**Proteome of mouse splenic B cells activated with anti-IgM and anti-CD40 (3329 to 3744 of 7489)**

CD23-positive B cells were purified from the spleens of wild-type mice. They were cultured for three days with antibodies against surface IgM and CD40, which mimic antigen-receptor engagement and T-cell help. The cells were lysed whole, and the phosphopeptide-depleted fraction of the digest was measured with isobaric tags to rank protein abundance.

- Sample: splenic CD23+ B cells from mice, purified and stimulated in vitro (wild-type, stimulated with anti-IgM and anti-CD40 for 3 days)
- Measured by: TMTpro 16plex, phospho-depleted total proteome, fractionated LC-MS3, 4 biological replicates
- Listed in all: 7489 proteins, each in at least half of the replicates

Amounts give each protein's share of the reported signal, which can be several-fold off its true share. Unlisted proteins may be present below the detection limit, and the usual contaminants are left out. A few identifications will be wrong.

| gene | protein | amount (ppm) |
| --- | --- | --- |
| Cmas | CMP-N-acetylneuraminic acid synthase | 88 |
| Lsm4 | U6 snRNA-associated Sm-like protein LSm4 | 88 |
| Stk24 | Serine/threonine-protein kinase 24 | 88 |
| Ntan1 | Protein N-terminal asparagine amidohydrolase | 88 |
| Gstp1 | Glutathione S-transferase P 1 | 88 |
| Atad1 | Outer mitochondrial transmembrane helix translocase | 88 |
| Psmg2 | Proteasome assembly chaperone 2 | 88 |
| Galnt7 | N-acetylgalactosaminyltransferase 7 | 88 |
| Rpl24 | TRASH domain-containing protein | 88 |
| Tbcel | Tubulin-specific chaperone cofactor E-like protein | 88 |
| Syne1 | Nesprin-1 | 88 |
| Dis3l | DIS3-like exonuclease 1 | 88 |
| Csnk2b | Casein kinase II subunit beta | 88 |
| Riox1 | Ribosomal oxygenase 1 | 88 |
| Ubr3 | E3 ubiquitin-protein ligase UBR3 | 88 |
| Mtch2 | Mitochondrial carrier homolog 2 | 88 |
| Gmppb | Mannose-1-phosphate guanylyltransferase catalytic subunit beta | 88 |
| Zswim8 | 2310021P13Rik protein | 88 |
| Cib1 | Calcium and integrin-binding protein 1 | 87 |
| Ppfibp1 | Liprin-beta-1 | 87 |
| Slc25a20 | Solute carrier family 25 (Mitochondrial carnitine/acylcarnitine translocase), member 20 | 87 |
| Gla | Alpha-galactosidase A | 87 |
| Eif2b3 | Eukaryotic translation initiation factor 2B, subunit 3 | 87 |
| Aldh6a1 | Methylmalonate-semialdehyde/malonate-semialdehyde dehydrogenase [acylating], mitochondrial | 87 |
| Eif4e | Uncharacterized protein | 87 |
| Txnl4a | Thioredoxin-like protein 4A | 87 |
| Nsun5 | 28S rRNA (cytosine-C(5))-methyltransferase | 87 |
| Mindy3 | Ubiquitin carboxyl-terminal hydrolase MINDY-3 | 87 |
| Rint1 | RAD50-interacting protein 1 | 87 |
| Kmt5c | Histone-lysine N-methyltransferase KMT5C | 87 |
| Terf2 | Telomeric repeat-binding factor | 87 |
| Knl1 | Outer kinetochore KNL1 complex subunit KNL1 | 87 |
| Brox | BRO1 domain-containing protein BROX | 87 |
| Sptlc1 | Aminotran_1_2 domain-containing protein | 87 |
| Pold2 | DNA polymerase delta subunit 2 | 87 |
| Mapk8 | Mitogen-activated protein kinase | 87 |
| Evi2a | Protein EVI2A | 87 |
| Arl8b | ADP-ribosylation factor-like protein 8B | 87 |
| Mecp2 | Methyl-CpG-binding protein 2 | 87 |
| Fam50a | Protein FAM50A | 87 |
| Rsrc2 | Arginine/serine-rich coiled-coil protein 2 | 87 |
| Rtf2 | Replication termination factor 2 | 87 |
| Phkb | Phosphorylase b kinase regulatory subunit beta | 87 |
| Pnpla8 | Calcium-independent phospholipase A2-gamma | 87 |
| Pgrmc2 | Membrane-associated progesterone receptor component 2 | 87 |
| Rrs1 | Ribosome biogenesis regulatory protein | 86 |
| Isoc2a | Isochorismatase domain-containing protein 2A | 86 |
| Man1b1 | Endoplasmic reticulum mannosyl-oligosaccharide 1,2-alpha-mannosidase | 86 |
| Ndufb10 | NADH dehydrogenase [ubiquinone] 1 beta subcomplex subunit 10 | 86 |
| Tubg1 | Tubulin gamma-1 chain | 86 |
| Extl3 | Exostoses (Multiple)-like 3 | 86 |
| Anp32b | Acidic leucine-rich nuclear phosphoprotein 32 family member B | 86 |
| Cdk5rap3 | CDK5 regulatory subunit-associated protein 3 | 86 |
| Micu2 | Calcium uptake protein 2, mitochondrial | 86 |
| Commd8 | COMM domain containing 8 | 86 |
| Phf20l1 | PHD finger protein 20-like protein 1 | 86 |
| Mmtag2 | Multiple myeloma tumor-associated protein 2 homolog | 86 |
| Bloc1s5 | Biogenesis of lysosome-related organelles complex 1 subunit 5 | 86 |
| Pofut2 | Peptide-O-fucosyltransferase | 86 |
| Pggt1b | Geranylgeranyl transferase type-1 subunit beta | 86 |
| Ascc2 | Activating signal cointegrator 1 complex subunit 2 | 86 |
| Ciao3 | Cytosolic iron-sulfur assembly component 3 | 86 |
| Klhl14 | Kelch-like protein 14 | 86 |
| Snx4 | Sorting nexin-4 | 86 |
| Mib1 | RING-type E3 ubiquitin transferase | 86 |
| Camsap1 | Calmodulin-regulated spectrin-associated protein 1 | 86 |
| Glo1 | Lactoylglutathione lyase | 86 |
| Slc7a6os | Probable RNA polymerase II nuclear localization protein SLC7A6OS | 86 |
| Lclat1 | Lclat1 protein | 86 |
| Nob1 | RNA-binding protein NOB1 | 86 |
| Gtf2h1 | General transcription factor IIH subunit 1 | 86 |
| Exosc6 | Exosome complex component MTR3 | 86 |
| Tecpr1 | Tectonin beta-propeller repeat-containing protein 1 | 85 |
| Eci2 | Enoyl-CoA delta isomerase 2 | 85 |
| Scaper | S phase cyclin A-associated protein in the ER | 85 |
| Serpinb9 | Leukocyte elastase inhibitor | 85 |
| Ubfd1 | Ubiquitin domain-containing protein UBFD1 | 85 |
| Rcor1 | REST corepressor 1 | 85 |
| Als2 | Alsin | 85 |
| Limd1 | LIM domain-containing protein 1 | 85 |
| Cbll1 | RING-type E3 ubiquitin transferase | 85 |
| Odf2 | Outer dense fiber protein 2 | 85 |
| Ambra1 | Activating molecule in BECN1-regulated autophagy protein 1 | 85 |
| Lamp2 | Uncharacterized protein | 85 |
| Gale | UDP-glucose 4-epimerase | 85 |
| Rab11a | small monomeric GTPase | 85 |
| Kat2a | Histone acetyltransferase | 85 |
| Fam20b | Glycosaminoglycan xylosylkinase | 85 |
| Cnbp | Uncharacterized protein | 85 |
| Gabpb2 | GA-binding protein subunit beta-2 | 85 |
| Nifk | MKI67 FHA domain-interacting nucleolar phosphoprotein | 85 |
| Stx7 | Syntaxin-7 | 85 |
| Galnt2 | Polypeptide N-acetylgalactosaminyltransferase 2 | 85 |
| Mlst8 | Target of rapamycin complex subunit LST8 | 85 |
| Cep250 | Centrosome-associated protein CEP250 | 85 |
| Trex1 | Three-prime repair exonuclease 1 | 85 |
| Flywch1 | FLYWCH-type zinc finger-containing protein 1 | 85 |
| Exosc8 | Exosome complex component RRP43 | 85 |
| Sowahc | Ankyrin repeat domain-containing protein SOWAHC | 84 |
| Eif3j2 | Eukaryotic translation initiation factor 3 subunit J-B | 84 |
| Brf1 | Transcription factor IIIB 90 kDa subunit | 84 |
| Ints15 | Integrator complex subunit 15 | 84 |
| Shoc2 | Leucine-rich repeat protein SHOC-2 | 84 |
| Tbck | TBC domain-containing protein kinase-like protein | 84 |
| Acss1 | Acetyl-coenzyme A synthetase 2-like, mitochondrial | 84 |
| Cd19 | Uncharacterized protein | 84 |
| Eri3 | Eri3 protein | 84 |
| Pfdn6 | Prefoldin subunit 6 | 84 |
| Bckdha | 2-oxoisovalerate dehydrogenase subunit alpha | 84 |
| Arhgap27 | Rho GTPase-activating protein 27 | 84 |
| Mbtd1 | MBT domain-containing protein 1 | 84 |
| Rab6a | Ras-related protein Rab-6A | 84 |
| Hspa2 | Heat shock-related 70 kDa protein 2 | 84 |
| Rfx7 | DNA-binding protein RFX7 | 84 |
| Irak2 | Interleukin-1 receptor-associated kinase-like 2 | 84 |
| Ppm1f | Protein phosphatase 1F | 84 |
| Dbt | Lipoamide acyltransferase component of branched-chain alpha-keto acid dehydrogenase complex, mitochondrial | 84 |
| Rexo4 | RNA exonuclease 4 | 84 |
| Itfg2 | KICSTOR complex protein ITFG2 | 84 |
| Nsmce2 | E3 SUMO-protein ligase NSE2 | 84 |
| 1700017B05Rik | Uncharacterized protein | 84 |
| Clk1 | Dual specificity protein kinase CLK1 | 84 |
| Q9CY06 | GLOBIN domain-containing protein | 83 |
| Rpl36 | Large ribosomal subunit protein eL36 | 83 |
| Mfn2 | Mitofusin-2 | 83 |
| Eif1 | Eukaryotic translation initiation factor 1 | 83 |
| Apool | MICOS complex subunit Mic27 | 83 |
| Ttc33 | Tetratricopeptide repeat protein 33 | 83 |
| Heg1 | Protein HEG homolog 1 | 83 |
| Ate1 | Arginyl-tRNA--protein transferase 1 | 83 |
| Gyg | Glycogenin | 83 |
| Sarnp | 1110005A23Rik protein | 83 |
| Snapin | SNARE-associated protein Snapin | 83 |
| Ndufc2 | NADH dehydrogenase [ubiquinone] 1 subunit C2 | 83 |
| Tinf2 | TERF1-interacting nuclear factor 2 | 83 |
| Nsmce4a | Non-structural maintenance of chromosomes element 4 | 83 |
| Hdac6 | Protein deacetylase HDAC6 | 83 |
| Cep152 | Centrosomal protein of 152 kDa | 83 |
| Mthfd2 | Bifunctional methylenetetrahydrofolate dehydrogenase/cyclohydrolase, mitochondrial | 83 |
| Taf15 | TAF15 RNA polymerase II, TATA box binding protein (TBP)-associated factor | 83 |
| Plxnd1 | Plexin-D1 | 83 |
| Sppl2a | Signal peptide peptidase-like 2A | 83 |
| Adat2 | tRNA-specific adenosine deaminase 2 | 83 |
| Nfxl1 | Nuclear transcription factor, X-box-binding-like 1 | 83 |
| Haus4 | HAUS augmin-like complex subunit 4 | 83 |
| Gpaa1 | GPI-anchor transamidase component GPAA1 | 83 |
| Mau2 | MAU2 chromatid cohesion factor homolog | 83 |
| Slain1 | SLAIN motif-containing protein 1 | 83 |
| Atp6v1f | V-type proton ATPase subunit F | 82 |
| Daxx | Death domain-associated protein 6 | 82 |
| Cisd2 | CDGSH iron-sulfur domain-containing protein 2 | 82 |
| Orc2 | Origin recognition complex subunit 2 | 82 |
| Pan3 | PAN2-PAN3 deadenylation complex subunit Pan3 | 82 |
| Commd7 | Commd7 protein | 82 |
| Prune1 | Exopolyphosphatase PRUNE1 | 82 |
| Ubxn1 | UBX domain-containing protein 1 | 82 |
| Lzic | Protein LZIC | 82 |
| Pcmt1 | Protein-L-isoaspartate O-methyltransferase | 82 |
| Hemk2 | Methyltransferase HEMK2 | 82 |
| Tyms | Thymidylate synthase | 82 |
| Dut | Deoxyuridine 5'-triphosphate nucleotidohydrolase | 82 |
| Caap1 | Caspase activity and apoptosis inhibitor 1 | 82 |
| Tcf3 | Transcription factor E2-alpha | 82 |
| Tab1 | TGF-beta-activated kinase 1 and MAP3K7-binding protein 1 | 82 |
| Arhgap26 | Rho GTPase-activating protein 26 | 82 |
| Mef2c | Uncharacterized protein | 82 |
| Polr2c | DNA-directed RNA polymerase II subunit RPB3 | 82 |
| Ecsit | Evolutionarily conserved signaling intermediate in Toll pathway, mitochondrial | 82 |
| Ranbp10 | Ran-binding protein 10 | 82 |
| S100a11 | Protein S100-A11 | 82 |
| Pik3ca | Phosphatidylinositol 4,5-bisphosphate 3-kinase catalytic subunit alpha isoform | 82 |
| Spryd4 | SPRY domain-containing protein 4 | 82 |
| Szt2 | KICSTOR complex protein SZT2 | 82 |
| Sh3bp2 | SH3 domain-binding protein 2 | 82 |
| Mrpl49 | Large ribosomal subunit protein mL49 | 82 |
| Dclre1c | Protein artemis | 82 |
| Cd40 | Tumor necrosis factor receptor superfamily member 5 | 81 |
| Ciapin1 | Anamorsin | 81 |
| Plxnb2 | Plexin-B2 | 81 |
| Wdr45b | WD repeat domain phosphoinositide-interacting protein 3 | 81 |
| Sh3glb1 | Endophilin-B1 | 81 |
| N4bp2l2 | NEDD4-binding protein 2-like 2 | 81 |
| Cyb5r3 | NADH-cytochrome b5 reductase 3 | 81 |
| Dglucy | D-glutamate cyclase, mitochondrial | 81 |
| Lrrc41 | Leucine-rich repeat-containing protein 41 | 81 |
| Suox | Sulfite oxidase, mitochondrial | 81 |
| Hsd17b12 | Very-long-chain 3-oxoacyl-CoA reductase | 81 |
| Lrrc8d | Volume-regulated anion channel subunit LRRC8D | 81 |
| Ccdc90b | Coiled-coil domain-containing protein 90B, mitochondrial | 81 |
| Rilpl2 | RILP-like protein 2 | 81 |
| Spin1 | Spindlin-1 | 81 |
| Dhps | Deoxyhypusine synthase | 81 |
| Smndc1 | Survival of motor neuron-related-splicing factor 30 | 81 |
| Guf1 | Translation factor Guf1, mitochondrial | 81 |
| Aurkb | Aurora kinase B | 81 |
| Suds3 | Sin3 histone deacetylase corepressor complex component SDS3 | 81 |
| Itpa | Inosine triphosphate pyrophosphatase | 81 |
| Pabpn1 | Polyadenylate-binding protein 2 | 81 |
| Xpnpep3 | Xaa-Pro aminopeptidase 3 | 81 |
| Sqle | Squalene monooxygenase | 81 |
| Thoc3 | THO complex subunit 3 | 81 |
| Gfus | GDP-4-keto-6-deoxy-D-mannose-3,5-epimerase-4-reductase | 81 |
| Smg5 | Nonsense-mediated mRNA decay factor SMG5 | 81 |
| Ccnk | Cyclin-K | 81 |
| Aars2 | Alanine--tRNA ligase, mitochondrial | 81 |
| Usp3 | Ubiquitin carboxyl-terminal hydrolase 3 | 81 |
| Nom1 | Nucleolar MIF4G domain-containing protein 1 | 81 |
| Mtss1 | MKIAA0429 protein | 81 |
| Epn1 | Epsin-1 | 81 |
| Mob4 | MOB-like protein phocein | 81 |
| Osbpl2 | Oxysterol-binding protein | 81 |
| Dennd10 | DENN domain-containing protein 10 | 81 |
| Sirt6 | NAD-dependent protein deacylase sirtuin-6 | 81 |
| Cstb | Cystatin-B | 81 |
| Krit1 | Krev interaction trapped protein 1 | 81 |
| Edem3 | ER degradation-enhancing alpha-mannosidase-like protein 3 | 81 |
| Bclaf3 | BCLAF1 and THRAP3 family member 3 | 81 |
| Ech1 | Delta(3,5)-Delta(2,4)-dienoyl-CoA isomerase, mitochondrial | 80 |
| Agap2 | Arf-GAP with GTPase, ANK repeat and PH domain-containing protein 2 | 80 |
| Maco1 | Macoilin | 80 |
| Gnai3 | Guanine nucleotide-binding protein G(i) subunit alpha-3 | 80 |
| Mrpl44 | Large ribosomal subunit protein mL44 | 80 |
| Actr6 | Actin-related protein 6 | 80 |
| Rabl6 | Rab-like protein 6 | 80 |
| Pepd | Xaa-Pro dipeptidase | 80 |
| Maoa | Amine oxidase | 80 |
| Etnk1 | Ethanolamine kinase 1 | 80 |
| Kidins220 | Kidins220 protein | 80 |
| Prkacb | cAMP-dependent protein kinase catalytic subunit beta | 80 |
| Gm20431 | Predicted gene 20431 | 80 |
| Nip7 | 60S ribosome subunit biogenesis protein NIP7 homolog | 80 |
| Rimoc1 | RAB7A-interacting MON1-CCZ1 complex subunit 1 | 80 |
| Avl9 | Late secretory pathway protein AVL9 homolog | 80 |
| Nudt3 | Diphosphoinositol polyphosphate phosphohydrolase 1 | 80 |
| Lsm12 | Protein LSM12 | 80 |
| Smyd4 | Protein-lysine N-methyltransferase SMYD4 | 80 |
| Sdr39u1 | Epimerase family protein SDR39U1 | 80 |
| Sf3b6 | Splicing factor 3B subunit 6 | 80 |
| Ccdc124 | Coiled-coil domain-containing protein 124 | 80 |
| Nab2 | NGFI-A-binding protein 2 | 80 |
| Tmed9 | Transmembrane emp24 domain-containing protein 9 | 80 |
| Mcu | Calcium uniporter protein, mitochondrial | 80 |
| Akap8 | A kinase (PRKA) anchor protein 8 | 80 |
| Tcf4 | Tcf4 protein | 80 |
| Cnpy4 | Protein canopy homolog 4 | 80 |
| Nsa2 | Ribosome biogenesis protein NSA2 homolog | 80 |
| Hpse | Heparanase | 79 |
| Rps6ka5 | Ribosomal protein S6 kinase alpha-5 | 79 |
| Igtp | Immunity-related GTPase family M protein 3 | 79 |
| Ppp4c | Serine/threonine-protein phosphatase 4 catalytic subunit | 79 |
| Pnpla6 | Patatin-like phospholipase domain-containing protein 6 | 79 |
| Chlsn | Cholesin | 79 |
| Adcy7 | Adenylate cyclase | 79 |
| Sap130 | Histone deacetylase complex subunit SAP130 | 79 |
| Mettl26 | Methyltransferase-like 26 | 79 |
| Abi1 | Abl interactor 1 | 79 |
| G3bp2 | Ras GTPase-activating protein-binding protein 2 | 79 |
| Ubxn6 | UBX domain-containing protein 6 | 79 |
| Kctd10 | BTB/POZ domain-containing adapter for CUL3-mediated RhoA degradation protein 3 | 79 |
| Rbm34 | RNA-binding protein 34 | 79 |
| Zfp362 | Zinc finger protein 362 | 79 |
| Retreg2 | Reticulophagy regulator 2 | 79 |
| Trmt112 | Multifunctional methyltransferase subunit TRM112-like protein | 79 |
| Gm12250 | Interferon-gamma-inducible GTPase 10 | 79 |
| Lsm2 | U6 snRNA-associated Sm-like protein LSm2 | 79 |
| Gsr | Glutathione reductase, mitochondrial | 79 |
| Ip6k1 | Kinase | 79 |
| Rida | 2-iminobutanoate/2-iminopropanoate deaminase | 79 |
| Atl2 | Atlastin-2 | 79 |
| Spice1 | Spindle and centriole-associated protein 1 | 79 |
| Mettl1 | tRNA (guanine-N(7)-)-methyltransferase | 79 |
| Kifbp | KIF-binding protein | 79 |
| Cyp20a1 | Cytochrome P450 20A1 | 79 |
| Rpl36a-ps1 | Ribosomal protein L36A, pseudogene 1 | 79 |
| Snx3 | Sorting nexin-3 | 79 |
| Txnrd2 | Thioredoxin-disulfide reductase | 79 |
| Paip1 | Polyadenylate-binding protein-interacting protein 1 | 79 |
| Fam193a | Protein FAM193A | 79 |
| Ubac1 | Ubiquitin-associated domain-containing protein 1 | 78 |
| Plcg1 | 1-phosphatidylinositol 4,5-bisphosphate phosphodiesterase gamma | 78 |
| Pip5k1a | Phosphatidylinositol 4-phosphate 5-kinase type-1 alpha | 78 |
| Arid3b | AT-rich interactive domain-containing protein 3B | 78 |
| Ythdc1 | YTH domain-containing protein 1 | 78 |
| Ahcyl1 | S-adenosylhomocysteine hydrolase-like protein 1 | 78 |
| Katnb1 | Katanin p80 WD40 repeat-containing subunit B1 | 78 |
| Serhl | Serine hydrolase-like | 78 |
| Pstpip1 | Proline-serine-threonine phosphatase-interacting protein 1 | 78 |
| Gtf2e1 | General transcription factor IIE subunit 1 | 78 |
| Mrpl55 | Large ribosomal subunit protein mL55 | 78 |
| Rab1a | small monomeric GTPase | 78 |
| Rps6ka4 | Ribosomal protein S6 kinase alpha-4 | 78 |
| Fzr1 | WD_REPEATS_REGION domain-containing protein | 78 |
| Pdp1 | Ppm2c protein | 78 |
| Lcmt1 | Leucine carboxyl methyltransferase 1 | 78 |
| Cnot3 | CCR4-NOT transcription complex subunit 3 | 78 |
| Bag5 | BAG family molecular chaperone regulator 5 | 78 |
| Ncaph2 | Condensin-2 complex subunit H2 | 78 |
| Mrpl28 | Large ribosomal subunit protein bL28m | 78 |
| Foxo1 | Forkhead protein FKHR1 | 78 |
| Cox6b1 | Cytochrome c oxidase subunit 6B1 | 78 |
| Tbc1d17 | Rab-GAP TBC domain-containing protein | 78 |
| Trmt10a | RNA (guanine-9-)-methyltransferase domain-containing protein 2 | 77 |
| Wdr90 | WD repeat-containing protein 90 | 77 |
| Daglb | Diacylglycerol lipase-beta | 77 |
| Sh2d2a | SH2 domain protein 2A | 77 |
| Kansl1 | KAT8 regulatory NSL complex subunit 1 | 77 |
| Traf1 | TNF receptor-associated factor 1 | 77 |
| Ticrr | Treslin | 77 |
| Naga | Alpha-N-acetylgalactosaminidase | 77 |
| Tbca | Tubulin-specific chaperone A | 77 |
| Anks1 | Ankyrin repeat and SAM domain containing 1 | 77 |
| Ptgr2 | Prostaglandin reductase 2 | 77 |
| Gon4l | GON-4-like protein | 77 |
| Bccip | BRCA2 and CDKN1A-interacting protein | 77 |
| Znf148 | Zinc finger protein 148 | 77 |
| Ccdc86 | Coiled-coil domain-containing protein 86 | 77 |
| Rbck1 | RanBP-type and C3HC4-type zinc finger-containing protein 1 | 77 |
| Stk38 | Serine/threonine-protein kinase 38 | 77 |
| Gstt2 | Glutathione S-transferase theta-2 | 77 |
| Ttc4 | Tetratricopeptide repeat protein 4 | 77 |
| Afg3l1 | Mitochondrial inner membrane m-AAA protease component AFG3L1 | 77 |
| Polr2m | DNA-directed RNA polymerase II subunit GRINL1A | 77 |
| Cfap36 | Cilia- and flagella-associated protein 36 | 77 |
| Maea | E3 ubiquitin-protein transferase MAEA | 77 |
| Tpd52l2 | Tumor protein D54 | 77 |
| Cox4i1 | Cytochrome c oxidase subunit 4 isoform 1, mitochondrial | 77 |
| Pax5 | Paired box protein Pax-5 | 77 |
| Coq6 | Ubiquinone biosynthesis monooxygenase COQ6, mitochondrial | 77 |
| Nceh1 | Neutral cholesterol ester hydrolase 1 | 77 |
| Spc25 | Kinetochore protein Spc25 | 77 |
| Cryzl2 | Quinone oxidoreductase-like protein 2 | 77 |
| Aarsd1 | Alanyl-tRNA editing protein Aarsd1 | 77 |
| Mtpn | Myotrophin | 77 |
| Rsbn1 | Lysine-specific demethylase 9 | 77 |
| Mcph1 | Microcephalin | 77 |
| Man2b2 | Epididymis-specific alpha-mannosidase | 76 |
| Igf2bp3 | Insulin-like growth factor 2 mRNA-binding protein 3 | 76 |
| Pycr2 | Pyrroline-5-carboxylate reductase | 76 |
| Tdrd3 | Tudor domain-containing protein 3 | 76 |
| Tfe3 | Transcription factor E3 | 76 |
| Ripk2 | Receptor-interacting serine/threonine-protein kinase 2 | 76 |
| Nsrp1 | Nuclear speckle splicing regulatory protein 1 | 76 |
| Pofut1 | GDP-fucose protein O-fucosyltransferase 1 | 76 |
| Cyb5r4 | Cytochrome b5 reductase 4 | 76 |
| Kdm4c | Lysine-specific demethylase 4C | 76 |
| Rab5a | Ras-related protein Rab-5A | 76 |
| Wars2 | Tryptophan--tRNA ligase, mitochondrial | 76 |
| Ndufa11 | NADH dehydrogenase [ubiquinone] 1 alpha subcomplex subunit 11 | 76 |
| Pon2 | Serum paraoxonase/arylesterase 2 | 76 |
| Tomm40 | Mitochondrial import receptor subunit TOM40 homolog | 76 |
| Rrp9 | U3 small nucleolar RNA-interacting protein 2 | 76 |
| Fdxr | NADPH:adrenodoxin oxidoreductase, mitochondrial | 76 |
| Ptges2 | Prostaglandin E synthase 2 | 76 |
| Znf131 | Zinc finger protein 131 | 76 |
| Camk1d | Calcium/calmodulin-dependent protein kinase type 1D | 76 |
| Stn1 | CST complex subunit STN1 | 76 |
| Ddhd2 | Triacylglycerol hydrolase DDHD2 | 76 |
| Celf1 | CUGBP Elav-like family member 1 | 76 |
| Vps45 | Uncharacterized protein | 76 |
| Gorasp2 | Golgi reassembly-stacking protein 2 | 76 |
| Rtn4ip1 | Reticulon-4-interacting protein 1, mitochondrial | 76 |
| Lonp2 | Lon protease homolog 2, peroxisomal | 76 |
| Msl3 | MSL complex subunit 3 | 76 |
| Echdc1 | Ethylmalonyl-CoA decarboxylase | 76 |
| Mtch1 | Uncharacterized protein | 75 |
| Prdm2 | PR domain-containing 2, with ZNF domain | 75 |
| Ccdc69 | Coiled-coil domain-containing protein 69 | 75 |
| Cdk4 | Cyclin-dependent kinase 4 | 75 |
| Dhodh | Dihydroorotate dehydrogenase (quinone), mitochondrial | 75 |
| Nlrc5 | Protein NLRC5 | 75 |
| Vta1 | Vacuolar protein sorting-associated protein VTA1 homolog | 75 |
| Tbcb | Tubulin-folding cofactor B | 75 |
| Ubl7 | Ubiquitin-like 7 (Bone marrow stromal cell-derived) | 75 |
| Gbp11 | Predicted gene, EG634650 | 75 |
| Notch1 | Neurogenic locus notch homolog protein 1 | 75 |
| Runx3 | Runt-related transcription factor 3 | 75 |
| Mtmr6 | Phosphatidylinositol-3,5-bisphosphate 3-phosphatase MTMR6 | 75 |
| Prxl2a | Peroxiredoxin-like 2A | 75 |
| Rps28 | 40S ribosomal protein S28 | 75 |
| Zcchc9 | Zinc finger CCHC domain-containing protein 9 | 75 |
| Znf451 | E3 SUMO-protein ligase ZNF451 | 75 |
| Traf2 | TNF receptor-associated factor 2 | 75 |
| Kdsr | 3-ketodihydrosphingosine reductase | 75 |
| Plekhf2 | Pleckstrin homology domain-containing family F member 2 | 75 |
| Mnat1 | CDK-activating kinase assembly factor MAT1 | 75 |
| Sgf29 | SAGA-associated factor 29 | 75 |
| Znf687 | Zinc finger protein 687 | 75 |
| Zfyve16 | Zinc finger FYVE domain-containing protein 16 | 75 |
| Uhrf2 | E3 ubiquitin-protein ligase UHRF2 | 75 |
| Grap | GRB2-related adapter protein | 75 |
| Lnpk | Endoplasmic reticulum junction formation protein lunapark | 75 |
| Pcif1 | Uncharacterized protein | 75 |
| Tmcc3 | Transmembrane and coiled-coil domain protein 3 | 75 |
| Mark2 | Non-specific serine/threonine protein kinase | 75 |
| Dcp1b | DCP1 decapping enzyme homolog b (S. cerevisiae) | 75 |
| Mgme1 | Mitochondrial genome maintenance exonuclease 1 | 74 |
| Pias4 | Uncharacterized protein | 74 |
| Shc1 | SHC-transforming protein 1 | 74 |
| Kif14 | Kinesin-like protein KIF14 | 74 |
| Cox5b | Cytochrome c oxidase subunit 5B, mitochondrial | 74 |
| Ercc6l2 | DNA excision repair protein ERCC-6-like 2 | 74 |
| Aven | Aven protein | 74 |
| Niban3 | Niban apoptosis regulator 3 | 74 |
| Hps3 | BLOC-2 complex member HPS3 | 74 |
| Selenoo | Selenoprotein O | 74 |
| Mrm3 | rRNA methyltransferase 3, mitochondrial | 74 |
| Hdac3 | Histone deacetylase 3 | 74 |
| Tdg | G/T mismatch-specific thymine DNA glycosylase | 74 |
| Wdr59 | GATOR2 complex protein WDR59 | 74 |
| Purb | Transcriptional regulator protein Pur-beta | 74 |
| Dctn3 | Dynactin subunit 3 | 74 |
| Ammecr1l | AMMECR1-like protein | 74 |
| Dusp12 | Dual specificity protein phosphatase 12 | 74 |
| Mlx | Max-like protein X | 74 |
| Fam118b | Protein FAM118B | 74 |
| Mrrf | Ribosome-recycling factor, mitochondrial | 74 |